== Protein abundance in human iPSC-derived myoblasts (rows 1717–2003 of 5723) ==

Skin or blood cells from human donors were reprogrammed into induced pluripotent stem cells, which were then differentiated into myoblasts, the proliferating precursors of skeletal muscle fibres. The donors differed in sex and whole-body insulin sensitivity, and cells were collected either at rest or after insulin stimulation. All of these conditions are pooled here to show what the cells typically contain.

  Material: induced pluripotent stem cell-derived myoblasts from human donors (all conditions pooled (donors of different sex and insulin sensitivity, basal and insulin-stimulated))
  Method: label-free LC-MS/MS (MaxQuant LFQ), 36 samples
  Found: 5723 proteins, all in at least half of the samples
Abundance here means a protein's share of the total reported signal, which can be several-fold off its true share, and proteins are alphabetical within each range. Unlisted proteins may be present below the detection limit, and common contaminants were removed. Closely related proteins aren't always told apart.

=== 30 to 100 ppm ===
  ABCD3 – ATP-binding cassette sub-family D member 3
  ABHD10 – Palmitoyl-protein thioesterase ABHD10, mitochondrial
  ABI1 – Abl interactor 1
  ACAD9 – Complex I assembly factor ACAD9, mitochondrial
  ACOT1 – Acyl-coenzyme A thioesterase 1
  AGFG1 – Arf-GAP domain and FG repeat-containing protein 1
  AKAP8L – A-kinase anchor protein 8-like
  AKT1 – RAC-alpha serine/threonine-protein kinase
  ALDH16A1 – Aldehyde dehydrogenase family 16 member A1
  ALDH6A1 – Methylmalonate-semialdehyde/malonate-semialdehyde dehydrogenase [acylating], mitochondrial
  ALDH9A1 – 4-trimethylaminobutyraldehyde dehydrogenase
  ALDOC – Fructose-bisphosphate aldolase C
  ANKFY1 – Rabankyrin-5
  ANP32E – Acidic leucine-rich nuclear phosphoprotein 32 family member E
  APLP2 – Amyloid beta precursor like protein 2
  ARHGEF7 – Rho guanine nucleotide exchange factor 7
  ARID1A – AT-rich interactive domain-containing protein 1A
  ARRB1 – Beta-arrestin-1
  ATP13A1 – Endoplasmic reticulum transmembrane helix translocase
  ATP6V1F – V-type proton ATPase subunit F
  BACC1 – BPTF-associated chromatin complex component 1
  BPNT1 – 3'(2'),5'-bisphosphate nucleotidase 1
  C4A/C4B – Complement C4-A
  CARM1 – Histone-arginine methyltransferase CARM1
  CBS – Cystathionine beta-synthase
  CCS – Copper chaperone for superoxide dismutase
  CD2AP – CD2-associated protein
  CISD2 – CDGSH iron-sulfur domain-containing protein 2
  CLNS1A – Methylosome subunit pICln
  CNN1 – Calponin-1
  COL6A1 – Collagen alpha-1(VI) chain
  COPS8 – COP9 signalosome complex subunit 8
  COX6B1 – Cytochrome c oxidase subunit 6B1
  CPSF7 – Cleavage and polyadenylation specificity factor subunit 7
  CRIP1 – Cysteine-rich protein 1
  CRYAB – Alpha-crystallin B chain
  CSTF1 – Cleavage stimulation factor subunit 1
  CSTF2 – Cleavage stimulation factor subunit 2
  CSTF2T – Cleavage stimulation factor subunit 2 tau variant
  CTBP2 – C-terminal-binding protein 2
  CTPS2 – CTP synthase 2
  CUTA – Protein CutA
  CYCS – Cytochrome c
  CYP51A1 – Lanosterol 14-alpha demethylase
  DARS2 – Aspartate--tRNA ligase, mitochondrial
  DCAF7 – DDB1- and CUL4-associated factor 7
  DCTD – Deoxycytidylate deaminase
  DDRGK1 – DDRGK domain-containing protein 1
  DHX36 – ATP-dependent DNA/RNA helicase DHX36
  DIAPH2 – Protein diaphanous homolog 2
  DNAJC13 – DnaJ homolog subfamily C member 13
  DNAJC3 – DnaJ homolog subfamily C member 3
  DNAJC9 – DnaJ homolog subfamily C member 9
  DNPEP – Aspartyl aminopeptidase
  DUSP3 – Dual specificity protein phosphatase 3
  DYSF – Dysferlin
  EBP – 3-beta-hydroxysteroid-Delta(8),Delta(7)-isomerase
  EHD2 – EH domain-containing protein 2
  EIF2AK4 – eIF-2-alpha kinase GCN2
  EIF2B1 – Translation initiation factor eIF2B subunit alpha
  EIF2B3 – Translation initiation factor eIF2B subunit gamma
  ELAC2 – Zinc phosphodiesterase ELAC protein 2
  EMILIN1 – EMILIN-1
  ENOPH1 – Enolase-phosphatase E1
  EXOC1 – Exocyst complex component 1
  FADS2 – Acyl-CoA 6-desaturase
  FAHD1 – Oxaloacetate tautomerase FAHD1, mitochondrial
  FAM114A1 – Protein NOXP20
  FAM162A – Protein FAM162A
  FAT1 – Protocadherin Fat 1
  FHL2 – Four and a half LIM domains protein 2
  FNBP1L – Formin-binding protein 1-like
  GAA – Lysosomal alpha-glucosidase
  GAPVD1 – GTPase-activating protein and VPS9 domain-containing protein 1
  GBA1 – Lysosomal acid glucosylceramidase
  GCA – Grancalcin
  GFM1 – Elongation factor G, mitochondrial
  GM2A – Ganglioside GM2 activator
  GMPPB – Mannose-1-phosphate guanylyltransferase catalytic subunit beta
  GNA13 – Guanine nucleotide-binding protein subunit alpha-13
  GNG5 – Guanine nucleotide-binding protein G(I)/G(S)/G(O) subunit gamma-5
  GOLGA2 – Golgin subfamily A member 2
  GOLGA4 – Golgin subfamily A member 4
  GOLIM4 – Golgi integral membrane protein 4
  GPHN – Gephyrin
  GPSM1 – G-protein-signaling modulator 1
  GRSF1 – G-rich sequence factor 1
  GSTM2 – Glutathione S-transferase Mu 2
  GTF3C1 – General transcription factor 3C polypeptide 1
  GYS1 – Glycogen [starch] synthase, muscle
  H2BC21/H2BC11/H2BC3/… – Histone H2B type 2-E
  HBS1L – HBS1-like protein
  HIP1 – Huntingtin-interacting protein 1
  HPCAL1/HPCA – Hippocalcin-like protein 1
  HRC – Sarcoplasmic reticulum histidine-rich calcium-binding protein
  HS1BP3 – HCLS1-binding protein 3
  HTATSF1 – 17S U2 SnRNP complex component HTATSF1
  HYPK – Huntingtin-interacting protein K
  IK – Protein Red
  ILKAP – Integrin-linked kinase-associated serine/threonine phosphatase 2C
  ILVBL – 2-hydroxyacyl-CoA lyase 2
  IRF2BPL – Probable E3 ubiquitin-protein ligase IRF2BPL
  ISG15 – Ubiquitin-like protein ISG15
  KDM3B – Lysine-specific demethylase 3B
  KIAA0319L – Dyslexia-associated protein KIAA0319-like protein
  KPNA3 – Importin subunit alpha-4
  KYAT3 – Kynurenine--oxoglutarate transaminase 3
  LANCL1 – Glutathione S-transferase LANCL1
  LLGL1 – Lethal(2) giant larvae protein homolog 1
  LNPEP – Leucyl-cystinyl aminopeptidase
  LRBA – Lipopolysaccharide-responsive and beige-like anchor protein
  LRRFIP1 – Leucine-rich repeat flightless-interacting protein 1
  LSM12 – Protein LSM12
  LSM8 – U6 snRNA-associated Sm-like protein LSm8
  LSS – Lanosterol synthase
  LYAR – Cell growth-regulating nucleolar protein
  MAP1S – Microtubule-associated protein 1S
  MAPK14 – Mitogen-activated protein kinase 14
  MATN2 – Matrilin-2
  MCTS1 – Malignant T-cell-amplified sequence 1
  MIA3 – Transport and Golgi organization protein 1 homolog
  MMUT – Methylmalonyl-CoA mutase, mitochondrial
  MRPL13 – Large ribosomal subunit protein uL13m
  MRPL46 – Large ribosomal subunit protein mL46
  MRPS2 – Small ribosomal subunit protein uS2m
  MRPS34 – Small ribosomal subunit protein mS34
  MRPS9 – Small ribosomal subunit protein uS9m
  MRTO4 – mRNA turnover protein 4 homolog
  MSI2 – RNA-binding protein Musashi homolog 2
  MTDH – Protein LYRIC
  MTOR – Serine/threonine-protein kinase mTOR
  MYEF2 – Myelin expression factor 2
  MYH7 – Myosin-7
  MYL4 – Myosin light chain 4
  MYLK – Myosin light chain kinase, smooth muscle
  MYO9B – Unconventional myosin-IXb
  NAXE – NAD(P)H-hydrate epimerase
  NCAPG – Condensin complex subunit 3
  NCAPH – Condensin complex subunit 2
  NDRG3 – Protein NDRG3
  NDUFA4 – Cytochrome c oxidase subunit NDUFA4
  NDUFA5 – NADH dehydrogenase [ubiquinone] 1 alpha subcomplex subunit 5
  NDUFAB1 – Acyl carrier protein, mitochondrial
  NDUFS1 – NADH-ubiquinone oxidoreductase 75 kDa subunit, mitochondrial
  NEDD4 – E3 ubiquitin-protein ligase NEDD4
  NHERF1 – Na(+)/H(+) exchange regulatory cofactor NHE-RF1
  NID2 – Nidogen-2
  NIF3L1 – NIF3-like protein 1
  NIT1 – Deaminated glutathione amidase
  NQO1 – NAD(P)H dehydrogenase [quinone] 1
  NTPCR – Cancer-related nucleoside-triphosphatase
  NUDT10/NUDT11 – Diphosphoinositol polyphosphate phosphohydrolase 3-alpha
  NUDT2 – Bis(5'-nucleosyl)-tetraphosphatase [asymmetrical]
  NUP153 – Nuclear pore complex protein Nup153
  NUP210 – Nuclear pore membrane glycoprotein 210
  NUP43 – Nucleoporin Nup43
  NUP85 – Nuclear pore complex protein Nup85
  NUP88 – Nuclear pore complex protein Nup88
  NXN – Nucleoredoxin
  OCIAD2 – OCIA domain-containing protein 2
  OGT – UDP-N-acetylglucosamine--peptide N-acetylglucosaminyltransferase 110 kDa subunit
  OPTN – Optineurin
  OSTF1 – Osteoclast-stimulating factor 1
  OXA1L – Mitochondrial inner membrane protein OXA1L
  OXCT1 – Succinyl-CoA:3-ketoacid coenzyme A transferase 1, mitochondrial
  P4HA2 – Prolyl 4-hydroxylase subunit alpha-2
  PAIP1 – Polyadenylate-binding protein-interacting protein 1
  PBDC1 – Protein PBDC1
  PCBD1 – Pterin-4-alpha-carbinolamine dehydratase
  PDCD10 – Programmed cell death protein 10
  PDIA5 – Protein disulfide-isomerase A5
  PDXDC1 – Pyridoxal-dependent decarboxylase domain-containing protein 1
  PDXK – Pyridoxal kinase
  PEX14 – Peroxisomal membrane protein PEX14
  PGAM5 – Serine/threonine-protein phosphatase PGAM5, mitochondrial
  PHF5A – PHD finger-like domain-containing protein 5A
  PIP4K2C – Phosphatidylinositol 5-phosphate 4-kinase type-2 gamma
  PITHD1 – PITH domain-containing protein 1
  PLPBP – Pyridoxal phosphate homeostasis protein
  PMVK – Phosphomevalonate kinase
  POTEE/POTEI – POTE ankyrin domain family member E
  PPL – Periplakin
  PPM1F – Protein phosphatase 1F
  PPP1R8 – Nuclear inhibitor of protein phosphatase 1
  PPP6R2 – Serine/threonine-protein phosphatase 6 regulatory subunit 2
  PRKRA – Interferon-inducible double-stranded RNA-dependent protein kinase activator A
  PSMD9 – 26S proteasome non-ATPase regulatory subunit 9
  PUM1 – Pumilio homolog 1
  PUM3 – Pumilio homolog 3
  PYCR2 – Pyrroline-5-carboxylate reductase 2
  QDPR – Dihydropteridine reductase
  QKI – KH domain-containing RNA-binding protein QKI
  RAB5B – Ras-related protein Rab-5B
  RALA – Ras-related protein Ral-A
  RAVER1 – Ribonucleoprotein PTB-binding 1
  RBM10 – RNA-binding protein 10
  RBM15 – RNA-binding protein 15
  RPF2 – Ribosome production factor 2 homolog
  RPL36AL – Ribosomal protein eL42-like
  RRAS2 – Ras-related protein R-Ras2
  RRP1B – Ribosomal RNA processing protein 1 homolog B
  SAP18 – Histone deacetylase complex subunit SAP18
  SAR1B – Small COPII coat GTPase SAR1B
  SDC2 – Syndecan-2
  SEC24B – Protein transport protein Sec24B
  SEC24D – Protein transport protein Sec24D
  SERPINB8 – Serpin B8
  SETX – Probable helicase senataxin
  SF3B4 – Splicing factor 3B subunit 4
  SFXN3 – Sideroflexin-3
  SH3BP1 – SH3 domain-binding protein 1
  SH3GLB2 – Endophilin-B2
  SKIC2 – Superkiller complex protein 2
  SKIC3 – Superkiller complex protein 3
  SLC25A4 – ADP/ATP translocase 1
  SLC39A7 – Zinc transporter SLC39A7
  SLC44A2 – Choline transporter-like protein 2
  SLFN5 – Schlafen family member 5
  SMAP – Small acidic protein
  SMARCA5 – SWI/SNF-related matrix-associated actin-dependent regulator of chromatin subfamily A member 5
  SNAP23 – Synaptosomal-associated protein 23
  SORBS2 – Sorbin and SH3 domain-containing protein 2
  SPART – Spartin
  SPG7 – Mitochondrial inner membrane m-AAA protease component paraplegin
  SRC – Proto-oncogene tyrosine-protein kinase Src
  SRCAP – Helicase SRCAP
  SRPRB – Signal recognition particle receptor subunit beta
  SRRM1 – Serine/arginine repetitive matrix protein 1
  SRSF11 – Serine/arginine-rich splicing factor 11
  SSR1 – Translocon-associated protein subunit alpha
  STAU1 – Double-stranded RNA-binding protein Staufen homolog 1
  STIM1 – Stromal interaction molecule 1
  STOML2 – Stomatin-like protein 2, mitochondrial
  STRN – Striatin
  STRN4 – Striatin-4
  SUMF2 – Inactive C-alpha-formylglycine-generating enzyme 2
  SYPL1 – Synaptophysin-like protein 1
  TBL1XR1 – F-box-like/WD repeat-containing protein TBL1XR1
  TBL2 – Transducin beta-like protein 2
  TBRG4 – FAST kinase domain-containing protein 4
  TEX10 – Testis-expressed protein 10
  TFAM – Transcription factor A, mitochondrial
  THOC2 – THO complex subunit 2
  THYN1 – Thymocyte nuclear protein 1
  TIGAR – Fructose-2,6-bisphosphatase TIGAR
  TKFC – Triokinase/FMN cyclase
  TNFRSF10B – Tumor necrosis factor receptor superfamily member 10B
  TNS3 – Tensin-3
  TOMM22 – Mitochondrial import receptor subunit TOM22 homolog
  TOR1AIP2 – Torsin-1A-interacting protein 2
  TPP1 – Tripeptidyl-peptidase 1
  TRIO – Triple functional domain protein
  TRIP11 – Thyroid receptor-interacting protein 11
  TRIP12 – E3 ubiquitin-protein ligase TRIP12
  TSPO – Translocator protein
  TXN2 – Thioredoxin, mitochondrial
  TXNDC9 – Thioredoxin domain-containing protein 9
  UBE2G1 – Ubiquitin-conjugating enzyme E2 G1
  UBE2O – (E3-independent) E2 ubiquitin-conjugating enzyme
  UBE2Z – Ubiquitin-conjugating enzyme E2 Z
  UBLCP1 – Ubiquitin-like domain-containing CTD phosphatase 1
  UFD1 – Ubiquitin recognition factor in ER-associated degradation protein 1
  UHRF1 – E3 ubiquitin-protein ligase UHRF1
  UQCR10 – Cytochrome b-c1 complex subunit 9
  USP11 – Ubiquitin carboxyl-terminal hydrolase 11
  USP24 – Ubiquitin carboxyl-terminal hydrolase 24
  USP47 – Ubiquitin carboxyl-terminal hydrolase 47
  UTP20 – Small subunit processome component 20 homolog
  VAC14 – Protein VAC14 homolog
  VPS13C – Intermembrane lipid transfer protein VPS13C
  VPS25 – Vacuolar protein-sorting-associated protein 25
  VRK1 – Serine/threonine-protein kinase VRK1
  WASHC2A – WASH complex subunit 2A
  WASHC4 – WASH complex subunit 4
  WASHC5 – WASH complex subunit 5
  WDR12 – Ribosome biogenesis protein WDR12
  WDR77 – Methylosome protein WDR77
  WDR82 – WD repeat-containing protein 82
  YAP1 – Transcriptional coactivator YAP1
  YY1 – Transcriptional repressor protein YY1
  ZC3H15 – Zinc finger CCCH domain-containing protein 15
  ZC3HAV1L – Zinc finger CCCH-type antiviral protein 1-like
  ZFR – Zinc finger RNA-binding protein
  ZMPSTE24 – CAAX prenyl protease 1 homolog
  ZPR1 – Zinc finger protein ZPR1
  ZRANB2 – Zinc finger Ran-binding domain-containing protein 2
  ZW10 – Centromere/kinetochore protein zw10 homolog